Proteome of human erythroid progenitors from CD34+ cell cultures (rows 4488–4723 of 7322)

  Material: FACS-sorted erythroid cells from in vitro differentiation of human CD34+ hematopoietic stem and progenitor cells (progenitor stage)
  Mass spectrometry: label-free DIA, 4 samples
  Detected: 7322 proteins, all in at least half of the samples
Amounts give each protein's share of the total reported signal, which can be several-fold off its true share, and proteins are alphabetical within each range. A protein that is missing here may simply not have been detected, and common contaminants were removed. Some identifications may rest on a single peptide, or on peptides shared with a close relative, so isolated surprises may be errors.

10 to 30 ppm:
gene name	name
ACAA1	3-ketoacyl-CoA thiolase, peroxisomal
ACAD8	Isobutyryl-CoA dehydrogenase, mitochondrial
ACP2	Lysosomal acid phosphatase
ADGRE5	Adhesion G protein-coupled receptor E5
ADO	2-aminoethanethiol dioxygenase
AGA	N(4)-(beta-N-acetylglucosaminyl)-L-asparaginase
AGPAT3	1-acyl-sn-glycerol-3-phosphate acyltransferase gamma
ALG11	GDP-Man:Man(3)GlcNAc(2)-PP-Dol alpha-1,2-mannosyltransferase
ALG13	UDP-N-acetylglucosamine transferase subunit ALG13
ANLN	Anillin
ANPEP	Aminopeptidase N
APOBEC3G	DNA dC->dU-editing enzyme APOBEC-3G
ATF7IP	Activating transcription factor 7-interacting protein 1
ATG7	Ubiquitin-like modifier-activating enzyme ATG7
BABAM1	BRISC and BRCA1-A complex member 1
BACE2	Beta-secretase 2
BBLN	Bublin coiled-coil protein
BRAP	BRCA1-associated protein
C8orf82	UPF0598 protein C8orf82
CALB1	Calbindin
CASP10	Caspase-10
CASP4	Caspase-4
CCDC90B	Coiled-coil domain-containing protein 90B, mitochondrial
CCNL1	Cyclin-L1
CD38	ADP-ribosyl cyclase/cyclic ADP-ribose hydrolase 1
CDC20	Cell division cycle protein 20 homolog
CDC42EP4	Cdc42 effector protein 4
CDK17	Cyclin-dependent kinase 17
CDK5	Cyclin-dependent kinase 5
CDK8	Cyclin-dependent kinase 8
CENPX	Centromere protein X
CEP20	Centrosomal protein 20
CEP41	Centrosomal protein of 41 kDa
CEP44	Centrosomal protein of 44 kDa
CHKA	Choline kinase alpha
CHPT1	Cholinephosphotransferase 1
CIAO2A	Cytosolic iron-sulfur assembly component 2A
CLN6	Ceroid-lipofuscinosis neuronal protein 6
CNOT7	CCR4-NOT transcription complex subunit 7
COQ7	NADPH-dependent 3-demethoxyubiquinone 3-hydroxylase, mitochondrial
CRELD1	Protein disulfide isomerase CRELD1
CRTC2	CREB-regulated transcription coactivator 2
CRYZL1	Quinone oxidoreductase-like protein 1
DAGLB	Diacylglycerol lipase-beta
DAXX	Death domain-associated protein 6
DCAF10	DDB1- and CUL4-associated factor 10
DCTN5	Dynactin subunit 5
DENND2D	DENN domain-containing protein 2D
DHPS	Deoxyhypusine synthase
DOCK7	Dedicator of cytokinesis protein 7
DSP	Desmoplakin
ECSIT	Evolutionarily conserved signaling intermediate in Toll pathway, mitochondrial
EHHADH	Peroxisomal bifunctional enzyme
EIF4G3	Isoform of O43432, Eukaryotic translation initiation factor 4 gamma 3
ELP5	Elongator complex protein 5
EML3	Echinoderm microtubule-associated protein-like 3
ENOSF1	Mitochondrial enolase superfamily member 1
EXTL2	Exostosin-like 2
FCGRT	IgG receptor FcRn large subunit p51
FLAD1	FAD synthase
GATAD2B	Transcriptional repressor p66-beta
GCFC2	Intron Large complex component GCFC2
GEMIN8	Gem-associated protein 8
GGT1	Glutathione hydrolase 1 proenzyme
GLMP	Glycosylated lysosomal membrane protein
GOLGA5	Golgin subfamily A member 5
GPAT3	Glycerol-3-phosphate acyltransferase 3
GPS2	G protein pathway suppressor 2
GRK6	G protein-coupled receptor kinase 6
GSK3B	Glycogen synthase kinase-3 beta
GSKIP	GSK3B-interacting protein
H3BQF6	Methyltransferase domain-containing protein
HAUS8	HAUS augmin-like complex subunit 8
HAX1	HCLS1-associated protein X-1
HIF1AN	Hypoxia-inducible factor 1-alpha inhibitor
HMCES	Abasic site processing protein HMCES
HMOX1	Heme oxygenase 1
HPS4	BLOC-3 complex member HPS4
HS2ST1	Heparan sulfate 2-O-sulfotransferase 1
IAH1	Isoamyl acetate-hydrolyzing esterase 1 homolog
IKBIP	Inhibitor of nuclear factor kappa-B kinase-interacting protein
INTS12	Integrator complex subunit 12
IRF2	Interferon regulatory factor 2
IRF2BPL	Probable E3 ubiquitin-protein ligase IRF2BPL
ITGB3	Integrin beta-3
ITM2C	Integral membrane protein 2C
JMJD6	Bifunctional arginine demethylase and lysyl-hydroxylase JMJD6
KATNA1	Katanin p60 ATPase-containing subunit A1
KCNK5	Potassium channel subfamily K member 5
KDM2A	Lysine-specific demethylase 2A
KIF1B	Kinesin-like protein KIF1B
KNOP1	Lysine-rich nucleolar protein 1
KRAS	GTPase KRas
LAPTM4A	Lysosomal-associated transmembrane protein 4A
LCMT1	Leucine carboxyl methyltransferase 1
LIX1L	LIX1-like protein
LRRC45	Leucine-rich repeat-containing protein 45
MAN2A2	Alpha-mannosidase 2x
MARVELD1	MARVEL domain-containing protein 1
MAX	Protein max
MCTP2	Multiple C2 and transmembrane domain-containing protein 2
MED1	Mediator of RNA polymerase II transcription subunit 1
MED20	Mediator of RNA polymerase II transcription subunit 20
MED21	Mediator of RNA polymerase II transcription subunit 21
MED22	Mediator of RNA polymerase II transcription subunit 22
MFGE8	Lactadherin
MICU2	Calcium uptake protein 2, mitochondrial
MKLN1	Muskelin
MLST8	Target of rapamycin complex subunit LST8
MRPS18C	Small ribosomal subunit protein bS18m
MTFR1L	Mitochondrial fission regulator 1-like
MYO1D	Unconventional myosin-Id
MZT1	Mitotic-spindle organizing protein 1
NAPEPLD	N-acyl-phosphatidylethanolamine-hydrolyzing phospholipase D
NATD1	Protein NATD1
NCAPD3	Condensin-2 complex subunit D3
NFIC	Nuclear factor 1 C-type
NFKBIB	NF-kappa-B inhibitor beta
NGRN	Neugrin
NLRX1	NLR family member X1
NME3	Nucleoside diphosphate kinase 3
NOPCHAP1	NOP protein chaperone 1
NPRL3	GATOR1 complex protein NPRL3
NSMCE4A	Non-structural maintenance of chromosomes element 4 homolog A
NUCB1	Nucleobindin-1
NXT1	NTF2-related export protein 1
OGFOD2	2-oxoglutarate and iron-dependent oxygenase domain-containing protein 2
OPA3	Optic atrophy 3 protein
ORC1	Origin recognition complex subunit 1
PARP2	Poly [ADP-ribose] polymerase 2
PDCD2L	Programmed cell death protein 2-like
PDZD11	PDZ domain-containing protein 11
PGM3	Phosphoacetylglucosamine mutase
PHF10	PHD finger protein 10
PHF8	Histone lysine demethylase PHF8
PI4KA	Phosphatidylinositol 4-kinase alpha
PIK3CD	Phosphatidylinositol 4,5-bisphosphate 3-kinase catalytic subunit delta isoform
PPP1R14B	Protein phosphatase 1 regulatory subunit 14B
PRKD2	Serine/threonine-protein kinase D2
PRKRIP1	PRKR-interacting protein 1
PRXL2B	Prostamide/prostaglandin F synthase
PTPN9	Tyrosine-protein phosphatase non-receptor type 9
RABGEF1	Rab5 GDP/GTP exchange factor
RABL2A/RABL2B	Rab-like protein 2A
RAD51	DNA repair protein RAD51 homolog 1
RASAL3	RAS protein activator like-3
RBMXL1	RNA binding motif protein, X-linked-like-1
RBPJ	Recombining binding protein suppressor of hairless
REEP6	Receptor expression-enhancing protein 6
RETSAT	All-trans-retinol 13,14-reductase
REXO4	RNA exonuclease 4
RFK	Riboflavin kinase
RFTN1	Raftlin
RNASEH1	Ribonuclease H1
RNF14	E3 ubiquitin-protein ligase RNF14
RNF149	E3 ubiquitin-protein ligase RNF149
RPS6KA1	Ribosomal protein S6 kinase alpha-1
RPS6KB1	Ribosomal protein S6 kinase beta-1
RPS6KB2	Ribosomal protein S6 kinase beta-2
RPUSD3	Mitochondrial mRNA pseudouridine synthase RPUSD3
RUSF1	RUS family member 1
S1PR4	Sphingosine 1-phosphate receptor 4
SAP30	Histone deacetylase complex subunit SAP30
SELENBP1	Methanethiol oxidase
SETD1A	Histone-lysine N-methyltransferase SETD1A
SFT2D3	Vesicle transport protein SFT2C
SIAE	Sialate O-acetylesterase
SIRPA	Tyrosine-protein phosphatase non-receptor type substrate 1
SKA1	SKA complex subunit 1
SKA3	Spindle and kinetochore-associated protein 3
SLC12A2	Solute carrier family 12 member 2
SLC6A19	Sodium-dependent neutral amino acid transporter B(0)AT1
SLC7A6OS	Probable RNA polymerase II nuclear localization protein SLC7A6OS
SMC5	Structural maintenance of chromosomes protein 5
SMC6	Structural maintenance of chromosomes protein 6
SNRNP27	U4/U6.U5 small nuclear ribonucleoprotein 27 kDa protein
SOAT1	Sterol O-acyltransferase 1
SOS1	Son of sevenless homolog 1
SOX6	Transcription factor SOX-6
SSBP4	Single-stranded DNA-binding protein 4
SSNA1	Microtubule nucleation factor SSNA1
STON2	Stonin-2
SUN1	SUN domain-containing protein 1
SUPT7L	STAGA complex 65 subunit gamma
SYNRG	Synergin gamma
TAP2	Isoform of Q03519, Antigen peptide transporter 2
TAPBP	Tapasin
TARBP2	RISC-loading complex subunit TARBP2
TAX1BP1	Tax1-binding protein 1
TBC1D9B	TBC1 domain family member 9B
TERF2	Telomeric repeat-binding factor 2
TGFBR1	TGF-beta receptor type-1
TIMM29	Mitochondrial import inner membrane translocase subunit Tim29
TIMMDC1	Complex I assembly factor TIMMDC1, mitochondrial
TMED8	Protein TMED8
TMEM115	Transmembrane protein 115
TMEM179B	Transmembrane protein 179B
TMEM35B	Transmembrane protein 35B
TMEM63B	Mechanosensitive cation channel TMEM63B
TMF1	TATA element modulatory factor
TMLHE	Trimethyllysine dioxygenase, mitochondrial
TMPPE	Transmembrane protein with metallophosphoesterase domain
TNPO2	Transportin-2
TOP3A	DNA topoisomerase 3-alpha
TRAF2	TNF receptor-associated factor 2
TRANK1	TPR and ankyrin repeat-containing protein 1
TRAPPC11	Trafficking protein particle complex subunit 11
TREX1	Three-prime repair exonuclease 1
TRIM5	Tripartite motif-containing protein 5
TRIM59/IFT80	Tripartite motif-containing protein 59
TRMT61A	tRNA (adenine(58)-N(1))-methyltransferase catalytic subunit TRMT61A
TRUB1	Pseudouridylate synthase TRUB1
TSR2	Pre-rRNA-processing protein TSR2 homolog
TTYH3	Protein tweety homolog 3
TXLNG	Gamma-taxilin
UAP1L1	UDP-N-acetylhexosamine pyrophosphorylase-like protein 1
UBAP1	Ubiquitin-associated protein 1
UBE2D1/UBE2D4	Ubiquitin-conjugating enzyme E2 D1
UBL7	Ubiquitin-like protein 7
UBP1	Upstream-binding protein 1
UBXN6	UBX domain-containing protein 6
URB2	Unhealthy ribosome biogenesis protein 2 homolog
VEZF1	Vascular endothelial zinc finger 1
VPS37B	Vacuolar protein sorting-associated protein 37B
WASHC3	WASH complex subunit 3
WASHC4	WASH complex subunit 4
WDR55	WD repeat-containing protein 55
WDR59	GATOR2 complex protein WDR59
WDR6	tRNA (34-2'-O)-methyltransferase regulator WDR6
WDR89	WD repeat-containing protein 89
WIPI2	WD repeat domain phosphoinositide-interacting protein 2
XPO4	Exportin-4
ZDHHC13	Palmitoyltransferase ZDHHC13
ZDHHC20	Palmitoyltransferase ZDHHC20
ZFP36L2	mRNA decay activator protein ZFP36L2
ZHX3	Zinc fingers and homeoboxes protein 3